## ADP/ATP translocase 1 (Slc25a4) in Rattus norvegicus

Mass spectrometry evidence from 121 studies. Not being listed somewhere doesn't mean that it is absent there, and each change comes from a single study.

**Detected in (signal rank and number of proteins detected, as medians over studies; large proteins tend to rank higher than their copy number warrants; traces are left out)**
• cerebral cortex | #6 of 3900 (1 study)
• left atrium | #10 of 5600 (1 study)
• left ventricle | #10 of 5400 (1 study)
• right atrium | #11 of 5700 (1 study)
• right ventricle | #10 of 3200 (2 studies, 8 to 11)
• medial amygdala | #16 of 4500 (1 study)
• medial prefrontal cortex | #16 of 4500 (1 study)
• heart | #12 of 2100 (14 studies, middle half 9 to 18)
• atrial cardiomyocytes | #19 of 4400 (1 study)
• nucleus accumbens | #26 of 5900 (2 studies, 11 to 42)
• heart ventricle | #16 of 2100 (1 study)
• spinal cord | #29 of 6200 (3 studies, 19 to 76)
• cultured neuronal cells | #30 of 6300 (1 study)
• primitive heart tube | #38 of 7100 (1 study)
• frontal cortex | #34 of 5800 (2 studies, 26 to 43)
• heart left ventricle | #26 of 3000 (6 studies, 3 to 96)
• cardiomyocyte-neuron co-culture | #27 of 2500 (1 study)
• bone marrow mesenchymal stromal cells | #49 of 7300 (1 study)
• cochlea | #26 of 2000 (1 study)
• brain | #33 of 3200 (7 studies, 7 to 77)
• cardiomyocytes | #39 of 3500 (4 studies, 20 to 76)
• trigeminal ganglion | #56 of 4800 (1 study)
• cerebellar white matter | #57 of 4900 (1 study)
• cerebellum molecular layer | #61 of 5100 (1 study)
• ovary | #46 of 2400 (1 study)
• spinal dorsal horn | #41 of 1700 (1 study)
• hippocampus | #66 of 4000 (11 studies, middle half 38 to 88)
• skeletal muscle | #54 of 2600 (2 studies, 10 to 99)
• plantaris muscle | #36 of 1100 (1 study)
• INS-1 cells | #94 of 5000 (1 study)
• neocortex | #79 of 3300 (1 study)
• cardiac fibroblasts | #78 of 2800 (1 study)
• R28 cells | #100 of 4200 (1 study)
• kidney | #120 of 5100 (5 studies, 70 to 200)
• cortical neurons | #100 of 3300 (2 studies, 38 to 160)
• neurointermediate lobe of pituitary | #170 of 7400 (2 studies, 170 to 180)
• gastrocnemius muscle | #42 of 400 (1 study)
• blood | #78 of 1400 (1 study)
• astrocytes | #100 of 2200 (2 studies, 69 to 130)
• INS-1 832/13 cells | #120 of 3200 (1 study)
• oligodendrocyte precursor cells | #130 of 3400 (1 study)
• submandibular gland | #160 of 4700 (1 study)
• C6 cells | #78 of 1100 (2 studies, 77 to 78)
• PC12 cells | #150 of 3600 (1 study)
• heart primordium | #220 of 7200 (1 study)
• INS-1E cells | #210 of 6300 (2 studies, 20 to 400)
• tibialis anterior muscle | #71 of 640 (1 study)
• tendon | #51 of 220 (1 study)
• lung | #260 of 5100 (3 studies, 85 to 550)
• biotube graft | #160 of 1600 (1 study)
• kidney tubules | #320 of 5900 (1 study)
• retina | #120 of 520 (2 studies, 110 to 120)
• lateral septum | #320 of 3800 (1 study)
• glomerulus | #420 of 6200 (1 study)
• NR8383 cells | #330 of 3700 (2 studies, 31 to 630)
• RCS cells | #320 of 3400 (1 study)
• testis | #350 of 3100 (3 studies, 230 to 530)
• colon | #380 of 1800 (1 study)
• ependymal cells | #310 of 1100 (1 study)
• prostate | #580 of 3900 (1 study)
• spleen | #550 of 2600 (1 study)
• thymus | #810 of 3800 (1 study)
• NR8383 macrophages | #510 of 1300 (1 study)
• periodontal ligament | #350 of 600 (1 study)
• Sertoli cells | #1500 of 4400 (1 study)
• visual cortex | #1100 of 1900 (1 study)
• liver | #1500 of 3500 (6 studies, 140 to 2900)
• spermatocytes | #2900 of 4300 (1 study)

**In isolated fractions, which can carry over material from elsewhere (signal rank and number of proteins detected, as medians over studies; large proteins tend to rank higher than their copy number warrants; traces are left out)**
• INS-1E cells, membranes | #2 of 9300 (1 study)
• INS-1E cells, nucleus | #4 of 9300 (1 study)
• heart, mitochondria | #5 of 790 (1 study)
• frontal cortex, synaptosomes | #17 of 6700 (1 study)
• cultured neurons, membranes | #14 of 2300 (1 study)
• forebrain, postsynaptic density lattice | #10 of 360 (1 study)
• right ventricle, mitochondria | #37 of 2500 (1 study)
• hippocampus, synaptosomes | #52 of 2100 (1 study)
• striatum, membranes | #71 of 2400 (1 study)
• hippocampus, synaptoneurosomes | #150 of 3800 (1 study)
• cardiomyocytes, membranes and myofilaments | #98 of 1500 (1 study)
• prefrontal cortex, synaptosomes | #120 of 1800 (1 study)
• L6 myoblasts, membranes | #410 of 6200 (1 study)
• forebrain, nucleus | #180 of 850 (1 study)
• cortical neurons, cell surface | #180 of 830 (1 study)
• PC12 cells, culture medium | #230 of 1200 (1 study)
• spermatids, manchette | #370 of 1700 (1 study)

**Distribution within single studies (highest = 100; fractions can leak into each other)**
• skeletal muscle 100, heart 98, brain 30, kidney 7, down to liver 1
• skeletal muscle 100, kidney 49, testis 12, lung 11
• fractions of INS-1E cells: nucleus 100, membranes 38, whole 20, cytoplasm 1

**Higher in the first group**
• angiotumoroid (tumor cells plus microvascular fragments) vs microvascular fragment spheroid, in angiotumoroids of primary rat breast tumor cells co-cultured with adipose-derived microvascular fragments in low-attachment culture vs spheroids of rat adipose-derived microvascular fragments grown in low-attachment culture: 1.5-fold (n=4)
• bile acid diet (1% w/w, 10 days) vs control diet, in colonic epithelial cells isolated from male Wistar Munich rats: 1.4-fold (n=5)
• cryoapplication spinal cord injury site vs intact (15 h), in spinal cord of adult Sprague-Dawley rats: 1.6-fold (n=2)

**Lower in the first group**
• supravalvar aortic stenosis vs sham control, both sedentary, in left ventricle myocardium of adult Wistar rats: 2.1-fold (n=10)
• Tbx18 transduction vs GFP transduction, in neonatal rat ventricular myocytes in culture: 1.4-fold (n=5)

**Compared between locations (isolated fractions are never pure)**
• brain vs liver, in Rattus norvegicus: 110-fold higher (n=3)
• cardiac fibroblasts vs cardiomyocytes, in Rattus norvegicus: 3.2-fold lower (n=3)
• cytoplasm vs total lysate, in Rattus norvegicus INS-1E cells: 110-fold lower (n=3)
• membrane fraction vs total lysate, in Rattus norvegicus INS-1E cells: 1.5-fold higher (n=3)
• nucleus vs total lysate, in Rattus norvegicus INS-1E cells: 4.6-fold higher (n=3)
• kidney vs lung, in Rattus norvegicus: 3.5-fold higher (n=8, technical repeats)
• kidney vs liver, in Rattus norvegicus: 26-fold higher (n=3)
• liver vs brain, in Rattus norvegicus: 90-fold lower (n=8, technical repeats)
• lung vs kidney, in Rattus norvegicus: 4.7-fold lower (n=4)
• right atrium vs right ventricle, in heart tissue of rats: 1.7-fold lower (n=3)
• leg muscle vs kidney, in Rattus norvegicus: 2.1-fold higher (n=4)
• testis vs kidney, in Rattus norvegicus: 3.9-fold lower (n=4)
• testis vs liver, in Rattus norvegicus: 9.5-fold higher (n=3)